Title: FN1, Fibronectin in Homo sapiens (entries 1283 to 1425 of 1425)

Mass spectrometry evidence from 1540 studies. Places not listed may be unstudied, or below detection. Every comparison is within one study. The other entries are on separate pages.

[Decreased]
- differentiation day 1 (24 h) vs proliferating myoblasts (day -1) [immortalized human KM155C25 skeletal muscle satellite cells]: 1.8x (n=3)
- differentiation day 2 (48 h) vs proliferating myoblasts (day -1) [immortalized human KM155C25 skeletal muscle satellite cells]: 2.1x (n=3)
- differentiation day 3 (72 h) vs proliferating myoblasts (day -1) [immortalized human KM155C25 skeletal muscle satellite cells]: 2.3x (n=3)
- differentiation day 4 (96 h) vs proliferating myoblasts (day -1) [immortalized human KM155C25 skeletal muscle satellite cells]: 2x (n=3)
- apalutamide-resistant vs parental [human LNCaP prostate cancer cells grown as 3D organoids in matrix]: quantified only in Parental 3D (n=4)
- 10 nM R1881 vs ethanol vehicle [human LNCaP cells grown in charcoal-stripped serum medium]: 4.3x (n=3)
- M1 macrophages vs monocytes [monocyte-derived myeloid cells from healthy human blood donors vs monocytes from healthy human blood donors]: 15x (n=3)
- M2 macrophages vs monocytes [monocyte-derived myeloid cells from healthy human blood donors vs monocytes from healthy human blood donors]: 19x (n=3)
- cisplatin-resistant vs cisplatin-sensitive [human MDA-MB-231 triple-negative breast cancer cells]: 1.9x (n=3)
- TR-57 (150 nM, 48 h) vs DMSO vehicle [human MDA-MB-231 triple-negative breast cancer cells]: 6.3x (n=11)
- talazoparib (50 nM, 48 h) vs DMSO [human MEL202 R625G-DEG (SF3B1 revertant, degron knock-in) uveal melanoma cells]: 1.4x (n=2)
- formalin-fixed paraffin-embedded vs fresh frozen preservation [WHO grade I meningioma tumour tissue from patients]: 1.7x (n=8)
- PMA vs untreated [human MO3.13 oligodendroglial cell line]: 2.2x (n=3)
- IGF1 supplementation vs none, day 3 of differentiation [primary human myotubes differentiated in culture from skeletal muscle myoblasts in serum-free medium]: 1.7x (n=4)
- EZH2 inhibitor vs DMSO [human OCI-Ly18 diffuse large B cell lymphoma cells]: quantified only in DMSO (n=4)
- radioresistant OE33R vs parental radiosensitive OE33P [human OE33 oesophageal adenocarcinoma cells]: 3.1x (n=4)
- LDN-57444 (10 µM, 48 h) vs DMSO control [human OVCAR8 ovarian cancer cells]: 1.7x (n=4)
- day 59 duct-like organoids vs day 13 pancreatic progenitors [pancreatic cells differentiated in vitro from human embryonic stem cell line HUES8]: 2.2x (n=3)
- diclofenac (6 h) vs untreated [primary human hepatocytes in culture]: 1.7x (n=3)
- 12 h after enzymatic dissociation vs undissociated monolayer [human induced pluripotent stem cell-derived retinal pigment epithelium monolayers]: 1.6x (n=3)
- palbociclib alone (enlarged) vs palbociclib plus Torin1 for 6 days [human RPE1 cells arrested in G1 with palbociclib]: 1.5x (n=3)
- enlarged cells vs contact-inhibited cells, both in palbociclib for 6 days [human RPE1 cells arrested in G1 with palbociclib]: 1.4x (n=3)
- rosiglitazone vs DMSO (4 days) [in vitro differentiated human SGBS adipocytes]: 1.6x (n=4)
- 10 µM TBBPS vs DMSO (4 days) [in vitro differentiated human SGBS adipocytes]: 1.9x (n=4)
- rosiglitazone vs DMSO (8 days) [in vitro differentiated human SGBS adipocytes]: 2x (n=3)
- 10 µM TBBPS vs DMSO (8 days) [in vitro differentiated human SGBS adipocytes]: 1.9x (n=4)
- differentiation for 10 days vs undifferentiated, wild type [human SH-SY5Y neuroblastoma cells]: 3x (n=3)
- psoriatic lesional skin vs healthy skin [skin biopsies of human volunteers and psoriasis patients]: 3x (n=5)
- MPP8 knockout vs non-targeting control [human SK-N-BE2 neuroblastoma cells expressing Cas9]: 1.9x (n=3)
- periprosthetic joint infection vs non-infectious arthroplasty failure [sonicate fluid from arthroplasty components removed at revision surgery from people]: 3.3x (n=24)
- MZ1-resistant vs parental [human SUM159 breast cancer cells]: 5.3x (n=4)
- miR-4693-5p mimic transfection vs negative control miRNA transfection [rheumatoid arthritis synovial fibroblasts (RAFLS) from human synovium]: 1.8x (n=3)
- GPX1 shRNA knockdown vs non-targeting control shRNA [human T-5H-FC#1 myxoid liposarcoma model cells transduced with lentiviral shRNA, grown as adherent monolayer cultures]: 2.2x (n=3)
- TNF plus cycloheximide (4 h) vs before treatment [culture supernatant of human THP-1 cells]: 1.8x (n=4)
- TNF plus cycloheximide (24 h) vs before treatment [culture supernatant of human THP-1 cells]: 2.8x (n=4)
- 2% DMSO vs N2B27 medium without DMSO [human naive pluripotent stem cells differentiated in 2D culture toward trophectoderm]: 2.7x
- CPSF6 knockdown vs non-silencing control, both at 37 °C [human U-2 OS osteosarcoma cells]: 5.3x (n=4)
- CPSF6 knockdown vs non-silencing control, both at 32 °C [human U-2 OS osteosarcoma cells]: 1.8x (n=4)
- CPSF6 knockdown vs non-silencing control, both at 39 °C [human U-2 OS osteosarcoma cells]: 4.1x (n=4)
- 32 °C vs 37 °C in non-silencing control cells [human U-2 OS osteosarcoma cells]: 2.8x (n=4)
- 39 °C vs 37 °C in non-silencing control cells [human U-2 OS osteosarcoma cells]: 1.6x (n=4)
- H2O2 (60 min) vs untreated [chromatin fraction of human U2OS cells]: 1.5x (n=4)
- 1 mM glyoxal (48 h) vs untreated [primary human umbilical vein endothelial cells (HUVEC)]: 1.6x (n=4)
- reconditioning with whole blood vs decellularized [tissue-engineered human veins]: 1.5x (n=15)

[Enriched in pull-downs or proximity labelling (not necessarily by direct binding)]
- AHA-labeled newly synthesized protein enrichment vs methionine-only negative control, both untreated [newly synthesized proteins enriched by click chemistry from culture medium of human A375 melanoma cells]: 3.9x (n=4)
- BRD9-TurboID vs mCherry-TurboID control [streptavidin pull-downs of biotinylated proteins from human A549 cells expressing BRD9-TurboID vs streptavidin pull-downs of biotinylated proteins from human A549 cells expressing mCherry-TurboID]: 5.8x (n=3)
- V5-MSR1 pull-down vs V5-EGFP pull-down, both after IFNα [anti-V5 pull-downs from human A549 cells expressing doxycycline-induced V5-tagged proteins]: quantified only in MSR1 IFN (n=3)
- FLAG-PLIN5(Δ461-463) pull-down vs FLAG-β-Gal pull-down [anti-FLAG pull-downs from human AC16 cardiomyocytes]: 2.4x (n=3)
- guanidine-extracted ECM-enriched fraction vs tissue lysis buffer soluble fraction [engineered vascular tissues (fibrin-based 3D hydrogels) from primary human aortic smooth muscle cells, deglycosylated]: 5.8x (n=7)
- anti-IGF2BP3 pull-down vs control IgG, DMSO vehicle [anti-IGF2BP3 or control IgG immunoprecipitates from human HCT116 cells]: 25x (n=3)
- anti-IGF2BP3 pull-down vs control IgG, tunicamycin [anti-IGF2BP3 or control IgG immunoprecipitates from human HCT116 cells]: 30x (n=3)
- anti-IGF2BP3 pull-down with RNase wash vs control IgG, DMSO vehicle [anti-IGF2BP3 or control IgG immunoprecipitates from human HCT116 cells]: 36x (n=3)
- organic solvent extraction followed by Ti4+-IMAC capture vs total cell lysate [human 293T cells]: 29x (n=3)
- biotinylated glycoproteins vs non-biotinylated background, parental cells [culture medium of human 293T cells]: 5.8x (n=4)
- anti-AAK1 IP from wild-type vs AAK1 knockout cells [anti-AAK1 immunoprecipitates from human hTERT RPE1 cells]: 5.9x (n=4)
- His-VHHp62 pull-down vs beads without VHHp62 [anti-His magnetic bead pull-downs from lysates of human Huh7 cells]: 2x (n=3)
- anti-MPO pull-down after 1 ug/ml MPO for 8 h vs anti-MPO pull-down from untreated cells [anti-MPO immunoprecipitates from nuclei of human umbilical vein endothelial cells (HUVEC)]: quantified only in MPO 8 h (n=3)
- StcE E447D pull-down vs unenriched lysate [StcE E447D mucin pull-downs from human K562 leukemia cell lysate vs human K562 leukemia cell lysate]: 230x (n=3)
- probe-labelled vs no-probe control, in normal tumor-adjacent tissue [normal tumor-adjacent lung tissue of non-small cell lung cancer patients]: 4.1x (n=10)
- TLR7 probe vs IgG control [streptavidin pull-downs of cell-surface proximity-labelled human MEL562 melanoma cells]: 6.8x (n=3)
- IFNAR1-TurboID vs Lyn11-GFP-TurboID, no IFN-α2 [streptavidin pull-downs of biotinylated proteins from human MRC-5/hTERT lung fibroblasts expressing TurboID fusions]: 3.5x (n=2)
- IFNAR1-TurboID vs Lyn11-GFP-TurboID, both with IFN-α2 for 20 min [streptavidin pull-downs of biotinylated proteins from human MRC-5/hTERT lung fibroblasts expressing TurboID fusions]: 3.6x (n=3)
- IFNAR1-TurboID vs Lyn11-GFP-TurboID, both with IFN-α2 for 60 min [streptavidin pull-downs of biotinylated proteins from human MRC-5/hTERT lung fibroblasts expressing TurboID fusions]: 4.3x (n=3)
- anti-GR pull-down vs rabbit IgG pull-down, vehicle-treated cells [chromatin RIME pull-downs from human NALM6 B-cell acute lymphoblastic leukemia cells]: quantified only in GR vehicle (n=3)
- Ac4GalNAz-labelled pull-down vs vehicle (DMSO) pull-down [streptavidin pull-downs of newly synthesized extracellular matrix proteins from human NCI-H358 lung carcinoma cells grown in decellularized rat lung scaffolds]: 2.9x (n=3)
- Ac4GalNAz-labelled pull-down vs vehicle (DMSO) pull-down [streptavidin pull-downs of newly synthesized extracellular matrix proteins from human NCI-H358 lung carcinoma cell tumoroids]: 26x (n=4)
- StcE E447D pull-down vs unenriched lysate [StcE E447D mucin pull-downs from human OVCAR-3 ovarian cancer cell lysate vs human OVCAR-3 ovarian cancer cell lysate]: 110x (n=3)
- BirA*-KRasG12V pull-down vs BirA* alone, cells on plastic dishes [streptavidin pull-downs from a human pancreatic cell line (KP4, Suit-2 or h6c7) expressing BirA* constructs]: quantified only in KRas plastic (n=3)
- 3D spheres enriched for cancer stem cells vs adherent 2D culture [primary high-grade serous ovarian cancer cells derived from patient ascites and cultured ex vivo]: 2.5x (n=10)
- StcE E447D pull-down vs unenriched lysate [StcE E447D mucin pull-downs from human SK-BR-3 breast cancer cell lysate vs human SK-BR-3 breast cancer cell lysate]: 940x (n=3)

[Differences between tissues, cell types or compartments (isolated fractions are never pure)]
- embryonal carcinoma cells vs foreskin fibroblasts [Homo sapiens]: 11x lower (n=3)
- interfascicular matrix vs fascicles, old Achilles tendon [Homo sapiens Achilles tendon]: 8.2x higher (n=4)
- primary adipocytes vs stromal vascular fraction [Homo sapiens]: 9.2x lower (n=7)
- anion exchange late peak vs protein extract [guanidine-HCl extracts of thoracic aortic aneurysm tissue from patients]: 1.8x higher (n=3)
- anion exchange early peak vs protein extract [guanidine-HCl extracts of thoracic aortic aneurysm tissue from patients]: 4.4x higher (n=3)
- anion exchange late peak vs early peak [guanidine-HCl extracts of thoracic aortic aneurysm tissue from patients]: 1.8x lower (n=3)
- heparin cation exchange peak vs protein extract [guanidine-HCl extracts of thoracic aortic aneurysm tissue from patients]: 3.2x higher (n=4)
- EV-rich SEC fraction vs bulk protein SEC fraction [Homo sapiens ascites]: 1.7x higher (n=12)
- polymeric IgA1 fraction vs monomeric IgA1 fraction [Homo sapiens blood serum]: 7.4x higher (n=9)
- immune-enriched vs tumor-enriched cellular neighborhood [archival FFPE triple-negative breast cancer tissue, laser-microdissected cellular neighborhoods]: 4.2x higher (n=4)
- cancer-associated fibroblasts vs cancer cell lines [Homo sapiens]: 55x higher (n=3)
- P1 subpopulation vs unfractionated bulk sEVs [Homo sapiens cardiac progenitor cells extracellular vesicles]: 13x lower (n=4)
- P2 subpopulation vs unfractionated bulk sEVs [Homo sapiens cardiac progenitor cells extracellular vesicles]: 1.7x lower (n=4)
- P1 vs P2 subpopulation [small extracellular vesicles from human cardiac progenitor cell cultures, SEC-separated]: 6.9x lower (n=4)
- P3 vs P2 subpopulation [small extracellular vesicles from human cardiac progenitor cell cultures, SEC-separated]: 2.4x higher (n=4)
- artery vs adjacent parenchyma, non-demented control [Homo sapiens]: 4x higher (n=4)
- isolated cerebral vessels vs bulk cortical tissue [cortical brain tissue of healthy adult humans]: 5.1x higher (n=4)
- extracellular vesicles vs input CSF [Homo sapiens cerebrospinal fluid]: 7.8x higher (n=2, technical repeats)
- cerebrospinal fluid vs blood plasma, medulloblastoma patients [Homo sapiens extracellular vesicles]: 3.3x lower (n=3)
- cortical plate vs ventricular zone [microdissected layers of human developing neocortex]: 2.6x lower (n=4, technical repeats)
- cultured fibroblasts vs cultured keratinocytes [Homo sapiens]: 11x higher (n=5)
- exomeres vs extracellular vesicle pellet, 3D culture [conditioned medium of human DiFi colorectal cancer cells]: 7x higher (n=3)
- heavy EVs vs small EVs [conditioned medium of human DiFi colorectal cancer cells grown in a 3D hollow-fiber bioreactor]: quantified only in Heavy EVs (n=4)
- embryonic stem cells vs foreskin fibroblasts [Homo sapiens]: quantified only in Fibroblasts (n=3)
- fibroblasts vs embryonic stem cells [Homo sapiens]: 40x higher (n=3)
- fibroblastic focus vs adjacent alveoli [Homo sapiens]: 8.1x higher (n=6)
- fibroblastic foci vs IPF alveoli [laser-capture microdissected formalin-fixed lung tissue from humans]: 2.8x higher (n=12)
- fibroblasts vs iPSCs [Homo sapiens]: 21x higher (n=3)
- foreskin fibroblasts vs H9 embryonic stem cells [Homo sapiens]: 6.6x higher (n=3)
- foreskin fibroblasts vs HS980 embryonic stem cells [Homo sapiens]: 5.6x higher (n=3)
- nuclear vs cytoplasmic fraction, mock-infected [Homo sapiens foreskin fibroblasts]: 8.9x higher (n=3)
- tumor cell regions vs cancer-associated fibroblast regions [Homo sapiens]: 6.7x lower (n=3)
- HBMEC/ciB vs hCMEC/D3 plasma membrane [Homo sapiens plasma membrane]: 1.9x lower (n=3)
- plasma membrane vs crude membrane in hCMEC/D3 cells [Homo sapiens hCMEC/D3 cells]: 1.7x higher (n=3)
- hepatic stellate cells vs hepatocytes [Homo sapiens]: 11x higher (n=3)
- HepG2 cells vs PH5CH hepatocytes [Homo sapiens]: 2.4x higher (n=3)
- HLE cells vs PH5CH hepatocytes [Homo sapiens]: 13x lower (n=3)
- HT-29 cells vs iPSCs [Homo sapiens]: 2.6x lower (n=3)
- Huh-7 Lunet hepatoma cells vs HEK293 cells [Homo sapiens]: quantified only in Huh-7 Lunet (n=4)
- HUVECs vs iPSCs [Homo sapiens]: 10x higher (n=3)
- KURAMOCHI vs OVSAHO cells [Homo sapiens]: 20x higher (n=6)
- KURAMOCHI vs NIHOVCAR3 cells [Homo sapiens]: 8x higher (n=6)
- KURAMOCHI vs CAOV3 cells [Homo sapiens]: 7.4x higher (n=6)
- left atrium vs left ventricle [human heart tissue biopsies from patients undergoing mitral valve surgery]: 4.3x higher (n=3)
- liver sinusoidal endothelial cells vs hepatocytes [Homo sapiens]: 8x higher (n=3)
- blood vessels vs alveoli [laser-microdissected formalin-fixed paraffin-embedded lung sections from people with idiopathic pulmonary fibrosis]: 8.5x higher (n=3)
- MDA-MB-231 exosomes vs MCF7 exosomes [Homo sapiens extracellular vesicles]: 16x higher (n=4)
- MoVes vs small EVs [extracellular vesicles from human MDA-MB-231 breast cancer cells]: 39x lower (n=3)
- nucleus vs whole cell input [human neural stem cells]: 12x higher (n=4)
- nucleus vs cytosol [human neural stem cells]: 10x higher (n=4)
- stroma vs tumor epithelium [Homo sapiens]: 21x higher (n=15)
- red blood cells vs dermal interstitial fluid [Homo sapiens]: 250x lower (n=5)
- RKO cells vs iPSCs [Homo sapiens]: 2.1x lower (n=3)
- SCC-25 cells vs HSC-6 cells [Homo sapiens]: 2.4x higher (n=3)
- tumor cell compartment vs stroma compartment, primary tumor [Homo sapiens]: 34x lower (n=12)
- fibroblast-like synoviocytes vs mesenchymal stromal cells [Homo sapiens]: 8.3x lower (n=5)
- synovial fluid vs blood plasma [Homo sapiens]: 35x higher (n=9)
- extracellular vesicles vs whole cell lysate [Homo sapiens trophectoderm stem cells]: 1.8x higher (n=6)
- whole adipose tissue vs stromal vascular fraction [Homo sapiens]: 6.5x higher (n=7)

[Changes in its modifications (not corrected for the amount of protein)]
- S2475 phosphorylation (P02751): 10% serum (10 min) vs untreated [human cardiac myocytes (HCM) in culture]: 4.7x lower (n=4)
- S2475 phosphorylation (P02751): advanced heart failure vs non-failing control [left ventricle myocardium of adult humans]: 1.6x higher (n=8)
- S2475 phosphorylation (P02751): monkeypox virus infection (24 h) vs mock [human foreskin fibroblast HFF-1 cells]: 2.6x lower (n=5)
- S2475 phosphorylation (P02751): activation for 15 min vs unstimulated [human Jurkat T cells]: 2.4x higher (n=3)
- S2475 phosphorylation (P02751): activation for 6 h vs unstimulated [human Jurkat T cells]: 1.8x higher (n=3)
- S2475 phosphorylation (P02751): GLP-1 (100 nM) vs buffer with 10 mM glucose [human pancreatic islets from an organ donor]: 4.4x higher (n=4)
- S2475 phosphorylation (P02751): okadaic acid vs untreated [human retinal pigment epithelial cells]: 1.6x lower (n=3)
- S2475 phosphorylation (P02751): DYRK1A(WT)-SFB overexpression vs parental [human RPE-1 retinal pigment epithelial cells]: 2.7x higher (n=4)
- S2475 phosphorylation (P02751): 2 µM rosiglitazone vs solvent control [differentiated human SGBS adipocytes at day 12]: 5x lower (n=4)
- S2475 phosphorylation (P02751): differentiated adipocytes (solvent) vs preadipocytes [differentiated human SGBS adipocytes at day 12 vs human SGBS preadipocytes]: 4.8x lower (n=4)
- S2475 phosphorylation (P02751): hypoxia and glucose deprivation vs normoxia and glucose-replete [human T24 bladder cancer cells]: 5.3x lower (n=3)
- S41 phosphorylation (P02751): 10% serum (10 min) vs untreated [human cardiac myocytes (HCM) in culture]: 2.8x higher (n=4)
- T278 phosphorylation (P02751): 2 µM rosiglitazone vs solvent control [differentiated human SGBS adipocytes at day 12]: quantified only in solvent (n=4)